== ID1 – DNA-binding protein inhibitor ID-1 in Homo sapiens [P41134] ==

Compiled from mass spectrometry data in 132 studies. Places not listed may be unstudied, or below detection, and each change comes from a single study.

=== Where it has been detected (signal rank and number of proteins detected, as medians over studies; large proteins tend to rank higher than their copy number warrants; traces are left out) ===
* OE33 cells — no. 1100 of 3700 (1 study)
* tumor pericytes — no. 1400 of 5600 (1 study)
* prostate cancer cells — no. 860 of 2000 (1 study)
* MD55A3 cells — no. 2200 of 7700 (1 study)
* K029A cells — no. 2400 of 6300 (1 study)
* EBC-1 cells — no. 2800 of 7100 (1 study)
* MCF10A cells — no. 3000 of 7400 (3 studies, 1700 to 5100)
* SK-OV-3 cells — no. 2000 of 3300 (2 studies, 1100 to 2900)
* HFFF-TERT fibroblasts (Homo sapiens with human cytomegalovirus) — no. 2700 of 5800 (1 study)
* HaCaT cells — no. 3200 of 8100 (2 studies, 2500 to 4000)
* hESC-derived organoids — no. 3100 of 7200 (1 study)
* QH cells — no. 2300 of 3500 (1 study)
* HAP1 cells — no. 3500 of 8100 (4 studies, 1200 to 5000)
* PANC-1 cells — no. 3600 of 7800 (3 studies, 3200 to 3900)
* MIA PaCa-2 cells — no. 3500 of 7300 (2 studies, 3000 to 3900)
* THP-1 cells — no. 3400 of 7100 (1 study)
* BJ-5ta cells — no. 3300 of 6400 (1 study)
* U2OS cells — no. 3600 of 7500 (6 studies, 2300 to 4500)
* 22Rv1 cells — no. 3200 of 6000 (3 studies, 2900 to 3700)
* HCT116 cells — no. 3600 of 7800 (9 studies, middle half 3300 to 4500)
* 1321N1 cells — no. 4300 of 11000 (1 study)
* colon cancer cells — no. 3300 of 6100 (1 study)
* A549 cells — no. 4000 of 8700 (2 studies, 3500 to 4500)
* COR-L24 cells — no. 4000 of 8500 (1 study)
* NT2-D1 cells — no. 3200 of 5000 (1 study)
* Huh7 cells — no. 4200 of 9000 (4 studies, 2700 to 5400)
* colon organoids — no. 3700 of 6800 (1 study)
* SK-MEL-147 cells — no. 4000 of 8000 (1 study)
* HT-29 cells — no. 4300 of 9100 (3 studies, 3300 to 4500)
* HUVEC-CS cells — no. 3600 of 5900 (1 study)
* embryoid bodies — no. 4000 of 7200 (1 study)
* skin organoid epidermis — no. 4000 of 7100 (1 study)
* induced pluripotent stem cells — no. 4300 of 7700 (6 studies, 3000 to 5300)
* SW620 cells — no. 4000 of 6500 (1 study)
* Jurkat cells — no. 4600 of 8800 (2 studies, 3900 to 5300)
* cancer cell lines — no. 4200 of 7300 (1 study)
* embryonic stem cells — no. 4800 of 9000 (3 studies, 3100 to 5900)
* trophectoderm-like cells — no. 4800 of 8600 (1 study)
* pancreatic cancer cells — no. 4100 of 6300 (1 study)
* cultured breast cell line — no. 4400 of 6900 (1 study)
* Ramos cells — no. 4400 of 6800 (1 study)
* KM12 cells — no. 4400 of 6700 (1 study)
* NCI-H2030 cells — no. 4700 of 7900 (1 study)
* SH-SY5Y cells — no. 5200 of 9400 (3 studies, 3800 to 5800)
* A375 cells — no. 4600 of 7400 (4 studies, 2400 to 6200)
* EA.hy926 cells — no. 4900 of 7900 (2 studies, 3800 to 5900)
* SKOV3-IP1 cells — no. 4400 of 6300 (1 study)
* HepG2 cells — no. 5000 of 8200 (2 studies, 4600 to 5400)
* umbilical vein endothelial cells — no. 4500 of 6700 (1 study)
* TIG-3 cells — no. 4500 of 6700 (1 study)
* SW1990 cells — no. 4700 of 7000 (1 study)
* HUVEC — no. 5300 of 8900 (2 studies, 4900 to 5700)
* K562 cells — no. 5000 of 7800 (2 studies, 4100 to 5800)
* HT-1080 cells — no. 5400 of 8900 (1 study)
* A431 cells — no. 5100 of 8000 (2 studies, 5000 to 5200)
* LS180 cells — no. 6100 of 11000 (1 study)
* iPSC-derived cardiomyocytes — no. 6300 of 11000 (1 study)
* aortic endothelial cells — no. 5600 of 8600 (1 study)
* SW1463 cells — no. 5600 of 8600 (1 study)
* blood outgrowth endothelial cells — no. 5800 of 8300 (1 study)
* foreskin fibroblasts — no. 6200 of 9000 (1 study)
* SNU-C5 cells (Homo sapiens with Escherichia coli) — no. 6300 of 9100 (1 study)

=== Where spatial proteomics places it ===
* nucleus — U2OS cells, NCI-H1975 cells, NCI-H2009 cells

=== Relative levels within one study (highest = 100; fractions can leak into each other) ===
* esophagus cancer cell lines 100, autonomic ganglia cancer cell lines 98, upper aerodigestive tract cancer cell lines 81, central nervous system cancer cell lines 80, down to skin cancer cell lines 31
* HCC1187 cells 100, LCC2 cells 74, HCC1937 cells 73, BT-549 cells 66, down to SK-BR-3 cells 40
* HCC38 cells 100, CAL-51 cells 71, HCC1143 cells 50, SUM149PT cells 49, down to T47D cells 32
* embryonic stem cells 100, embryoid bodies 62, foreskin fibroblasts 55
* KARPAS-45 cells 100, A3 cells 65, TANOUE cells 63, ALL-SIL cells 37, down to P12-ICHIKAWA cells 3
* COR-L24 cells 100, SU.86.86 cells 10, KYSE-270 cells 9
* SK-N-AS cells 100, CAL-33 cells 64, Jurkat cells 48, HEK293T cells 9
* SK-MEL-147 cells 100, NCI-H2030 cells 67, A431 cells 56, LPS141 cells 32, down to K562 cells 9

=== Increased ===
* CR-1-31-B (10 nM, 36 h) vs DMSO, in human A375 melanoma cells: 1.5-fold (n=4)
* WEHI-092 (10 µM, 6 h) vs DMSO, in human DLD-1 colorectal cancer cells: 1.5-fold (n=5)
* WEHI-092 (6 h) vs DMSO, in human DLD-1 colorectal adenocarcinoma cells: 1.5-fold (n=5)
* MG132 vs DMSO in complete medium, in human HEK293T cells: 9.8-fold (n=4)
* MLN4924 vs DMSO in complete medium, in human HEK293T cells: 2.2-fold (n=4)
* MG132 vs DMSO in cysteine-free medium, in human HEK293T cells: 13-fold (n=4)
* MG132 (from 2 h after infection) vs no MG132, in vaccinia virus infection at 12 h, in human HFFF-TERT fibroblasts: 8.7-fold (n=3)
* elesclomol with CuCl2 vs vehicle (DMSO), in human HT-1080 fibrosarcoma cells: 1.4-fold (n=3)
* 8 uM Bortezomib (4 h) vs untreated, proliferative cells, in human IMR90 lung fibroblasts: 7.4-fold (n=4)
* 8 uM Bortezomib (4 h) vs untreated, senescent cells, in human IMR90 lung fibroblasts: 11-fold (n=4)
* day 1 vs day 0 of neuronal differentiation, in H9 human embryonic stem cells differentiating into induced neurons by NGN2 induction: 1.8-fold (n=2)
* iPSC 201B7 vs parental dermal fibroblasts, in human induced pluripotent stem cells 201B7 vs human dermal fibroblasts HDF1388 in culture: quantified only in iPSC (n=3)
* passage 0 vs day 17 of differentiation, in human induced pluripotent stem cells differentiated into keratinocytes in culture: quantified only in Passage 0 (n=5)
* TGFb vs serum-free medium alone, in human LX2 hepatic stellate cells: 2.1-fold (n=3)
* wild-type FLI1 overexpression vs empty vector, in human MEG-01 megakaryoblastic cells: 1.8-fold (n=4)
* 100 nM carfilzomib (4 h) vs DMSO, in human OPM2 multiple myeloma cells: 1.3-fold (n=3)
* SW620 vs SW480 cells, in human SW620 colorectal adenocarcinoma cells vs human SW480 colorectal adenocarcinoma cells: 1.6-fold (n=3)

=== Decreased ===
* gefitinib (24 h) vs untreated, both with control siRNA, in human A431 epidermoid carcinoma cells: 1.4-fold (n=3)
* gefitinib (48 h) vs untreated, both with control siRNA, in human A431 epidermoid carcinoma cells: 1.7-fold (n=3)
* bleomycin (60 ug/mL, 72 h) vs DMSO control, in human A549 lung adenocarcinoma cells: 2-fold (n=5)
* alpha variant SARS-CoV-2 (3 days) vs not infected, in human Calu-3 lung adenocarcinoma cells: 1.3-fold (n=3)
* ancestral SARS-CoV-2 (7 days) vs UV-inactivated ancestral virus, in human Calu-3 lung adenocarcinoma cells: 1.4-fold (n=3)
* ancestral SARS-CoV-2 (7 days) vs not infected, in human Calu-3 lung adenocarcinoma cells: 1.4-fold (n=3)
* cortical organoids (IDMA medium) vs undifferentiated iPSCs, in 10-week cortical organoids differentiated from human induced pluripotent stem cells vs human induced pluripotent stem cells (UCLiOO017-A-1 line): quantified only in iPSC (n=3)
* covalent PIN1 inhibitor CL41 vs DMSO, in cultured human cells: 1.5-fold (n=2)
* covalent PIN1 inhibitor CL71 vs DMSO, in cultured human cells: 1.5-fold (n=2)
* Torin plus ATR inhibitor vs Torin alone, in cultured human cells (FamC set): 1.8-fold (n=4)
* Torin plus ATR inhibitor vs Torin alone, in cultured human cells (FamB set): 1.5-fold (n=4)
* embryoid body differentiation vs undifferentiated stem cells, in embryoid bodies differentiated from human H9 embryonic stem cells vs human H9 embryonic stem cells: 1.6-fold (n=3)
* embryoid body differentiation vs undifferentiated stem cells, in embryoid bodies differentiated from human HS980 embryonic stem cells vs human HS980 embryonic stem cells: 2.7-fold (n=3)
* Sendai virus infection vs uninfected, in subcellular fractions of human fibroblast cells: 1.6-fold (n=3)
* Sendai virus (8 h) vs uninfected, in human fibroblast cells: 1.4-fold (n=2)
* gefitinib-resistant HCC827/GR vs parental HCC827, in human HCC827 lung adenocarcinoma cells: 1.9-fold (n=3)
* BRG1 knockout after 8 months vs early time point, in human HCT116 colorectal cancer cells: 1.4-fold (n=2)
* CB039 (24 h) vs DMSO, in human HCT-116 colon cancer cells: 1.6-fold (n=4)
* indisulam (24 h) vs DMSO, in human HCT116 cells: 1.7-fold (n=6)
* ferric ammonium citrate vs vehicle, in human HEK-293 cells: 2.4-fold (n=3)
* vaccinia virus 18 h vs 18 h mock, in human HFFF-TERT fibroblasts: 2-fold (n=3)
* narciclasine (24 h) vs DMSO, in human HMC3 microglial cells: quantified only in DMSO control (n=3)
* 1 mM FAC vs untreated, in human Huh7 hepatoma cells: 1.6-fold (n=4)
* 10 mM FAC vs untreated, in human Huh7 hepatoma cells: 2.1-fold (n=4)
* 1 mM FAC with copper vs untreated, in human Huh7 hepatoma cells: 1.6-fold (n=4)
* 10 mM FAC with copper vs untreated, in human Huh7 hepatoma cells: 2.9-fold (n=4)
* replicative senescent vs proliferative, in NP-40-soluble fraction of human IMR90 lung fibroblasts: 2.5-fold (n=4)
* DMAG-17 (3 days) vs untreated, in proliferative early-passage human IMR90 lung fibroblasts: quantified only in untreated (n=3)
* serum starvation (0.01% FBS, 1 day) vs complete medium, in proliferative early-passage human IMR90 lung fibroblasts: quantified only in untreated (n=3)
* induced hepatocytes vs iPSCs, both control, in induced hepatocytes differentiated from human iPSCs in culture vs human induced pluripotent stem cells: quantified only in iPSC control (n=5)
* Ngn2-induced neurons (18 days) vs hiPSCs, in human hiPSC-derived Ngn2-induced neurons vs human hiPSCs: 14-fold (n=2)
* day 8 vs day 0 of neuronal differentiation, in H9 human embryonic stem cells differentiating into induced neurons by NGN2 induction: 2.9-fold (n=2)
* day 10 vs day 0 of neuronal differentiation, in H9 human embryonic stem cells differentiating into induced neurons by NGN2 induction: 4.9-fold (n=2)
* day 12 vs day 0 of neuronal differentiation, in H9 human embryonic stem cells differentiating into induced neurons by NGN2 induction: 7.6-fold (n=2)
* day 7 of neuronal induction vs undifferentiated iPSCs, in human iPSC-derived cells carrying doxycycline-inducible NGN2, cultured feeder-free: quantified only in iPSC (n=3)
* day 14 of neuronal induction vs undifferentiated iPSCs, in human iPSC-derived cells carrying doxycycline-inducible NGN2, cultured feeder-free: quantified only in iPSC (n=3)
* day 60 vs day 5 of maturation, cTnC D65A mutant, in human iPSC-derived cardiomyocytes: quantified only in D65A day 5 (n=3)
* day 17 of differentiation vs day 0, in human induced pluripotent stem cells differentiated into keratinocytes in culture: quantified only in Day 0 (n=5)
* day 4 of differentiation vs day 0 iPSCs, in human Ff-I01 iPSCs differentiated into hepatocyte-like cells in 2D culture: 4.1-fold (n=2)
* day 7 of differentiation vs day 0 iPSCs, in human Ff-I01 iPSCs differentiated into hepatocyte-like cells in 2D culture: 1.8-fold (n=3)
* day 9 of differentiation vs day 0 iPSCs, in human Ff-I01 iPSCs differentiated into hepatocyte-like cells in 2D culture: 2.1-fold (n=3)
* day 11 of differentiation vs day 0 iPSCs, in human Ff-I01 iPSCs differentiated into hepatocyte-like cells in 2D culture: 5.5-fold (n=3); this study has 3 more such comparisons
* imatinib vs untreated in K562, in human K562 chronic myeloid leukemia cells and their imatinib-resistant derivative ImR: 2.5-fold (n=4)
* MALAT1 knockdown vs negative control, in human LM3 hepatocellular carcinoma cells: quantified only in control (n=3)
* 25% cell-free amniotic fluid vs none, both with TGFb, in human LX2 hepatic stellate cells: 4.4-fold (n=3)
* IFNγ (250 U/ml, 48 h) vs untreated, in human MD55A3 melanoma cells: 13-fold (n=2)
* CD44 siRNA knockdown vs control, in human MDA-MB-231 breast cancer cells: 1.7-fold (n=3)
* WEHI-092 (10 µM, 24 h) vs DMSO, in human MDA-MB-231 breast cancer cells: 2.5-fold (n=5)
* WEHI-092 (24 h) vs DMSO, in human MDA-MB-231 breast cancer cells: 2.5-fold (n=5)
* JPH203 vs untreated, in human MIA PaCa-2 pancreatic cancer cells: 1.3-fold (n=3)
* PMA vs untreated, in human MO3.13 oligodendroglial cell line: 3.2-fold (n=3)
* IFN-γ (24 h) vs no IFN-γ, both with PTP4A1 siRNA, in human NCI-H1944 lung adenocarcinoma cells: 1.6-fold (n=3)
* IFN-γ (48 h) vs no IFN-γ, both with PTP4A1 siRNA, in human NCI-H1944 lung adenocarcinoma cells: 1.8-fold (n=3)
* PRLX-93936 (500 nM, 6 h) vs DMSO, in human PANC-1 pancreatic cancer cells: 2-fold (n=2)
* PRLX-93936 (500 nM, 10 h) vs DMSO, in human PANC-1 pancreatic cancer cells: 2.1-fold (n=3)
* RMC-7977 (168 h) vs DMSO, in human PANC-1 pancreatic cancer cells: 2.5-fold (n=3)
* JWJ-01-306 (5 days) vs DMSO, in human pancreatic ductal adenocarcinoma cells: 1.5-fold (n=3)
* day 59 duct-like organoids vs day 13 pancreatic progenitors, in pancreatic cells differentiated in vitro from human embryonic stem cell line HUES8: 1.4-fold (n=3)
* 5 uM brequinar (24 h) vs DMSO, in human PaTu-8902 pancreatic cancer cells: 1.8-fold (n=3)
* compound T (48 h) vs DMSO, in human PC3 cells: quantified only in PC3 DMSO (n=3)
* METTL1 knockout vs control, in human prostate cancer cell line clones edited with CRISPR-Cas9: 2.4-fold (n=8)
* day 3 vs day 0 of neuronal induction, 2D culture, in human ReNcell neural stem cells differentiated into neurons: 3-fold (n=2)
* day 8 vs day 0 of neuronal induction, 2D culture, in human ReNcell neural stem cells differentiated into neurons: 9.6-fold (n=2)
* day 3 vs day 0 of neuronal induction, 3D culture, in human ReNcell neural stem cells differentiated into neurons: 7.9-fold (n=2)
* day 8 vs day 0 of neuronal induction, 3D culture, in human ReNcell neural stem cells differentiated into neurons: 5.7-fold (n=2)
* differentiated vs undifferentiated, wild type, in human SH-SY5Y neuroblastoma cells: quantified only in Undiff WT (n=3)
* differentiation for 10 days vs undifferentiated, wild type, in human SH-SY5Y neuroblastoma cells: 2.9-fold (n=3)
* hypoxia vs normoxia, both at pH 6.4, in human SW1222 colorectal cancer cells: 3.3-fold (n=3)
* acidic pH 6.4 vs pH 7.4, both in hypoxia, in human SW1222 colorectal cancer cells: 3.7-fold (n=3)
* 2% DMSO vs N2B27 medium without DMSO, in human naive pluripotent stem cells differentiated in 2D culture toward trophectoderm: 2.9-fold
* temozolomide for 6 days vs untreated, in human U251 glioblastoma cells under continuous temozolomide treatment: 2.5-fold (n=5)
* temozolomide for 10 days vs untreated, in human U251 glioblastoma cells under continuous temozolomide treatment: 2.1-fold (n=5)
* temozolomide for 13 days vs untreated, in human U251 glioblastoma cells under continuous temozolomide treatment: 1.6-fold (n=5)
* Nutlin-3a (24 h) vs DMSO, in parental cells, in human U2OS osteosarcoma cells: 1.8-fold (n=10)
* Nutlin-3a (24 h) vs DMSO, in RFX7 knock-out cells, in human U2OS osteosarcoma cells: 2-fold (n=10)
* CPSF6 knockdown vs non-silencing control, both at 39 °C, in human U-2 OS osteosarcoma cells: quantified only in control 39 °C (n=4)
* 32 °C vs 37 °C in non-silencing control cells, in human U-2 OS osteosarcoma cells: quantified only in control 37 °C (n=4)

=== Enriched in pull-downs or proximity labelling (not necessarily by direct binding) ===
* GFP-LSD1 pull-down vs control pull-down, in anti-GFP pull-downs from nuclear extracts of human K562 cells: 2-fold (n=3)

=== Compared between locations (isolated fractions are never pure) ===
* foreskin fibroblasts vs H9 embryonic stem cells, in Homo sapiens: 1.8-fold lower (n=3)

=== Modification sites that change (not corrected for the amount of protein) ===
* K23 acetylation (P41134): KANSL2 knockout vs wild type, in human JJN3 multiple myeloma cells: 1.6-fold higher (n=4)
* S36 phosphorylation (P41134): PIM3 overexpression vs control, in human liver cancer cells: 2.9-fold higher (n=3)